## PSMA1 Proteasome subunit alpha type in Cavia porcellus

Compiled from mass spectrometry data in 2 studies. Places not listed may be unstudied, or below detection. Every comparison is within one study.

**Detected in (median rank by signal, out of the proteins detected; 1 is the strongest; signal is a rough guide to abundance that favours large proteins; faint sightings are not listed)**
- retina	no. 400 of 6600 (1 study)
- choroid	no. 560 of 6700 (1 study)
- sclera	no. 610 of 6100 (1 study)
- cochlea	no. 540 of 1300 (1 study)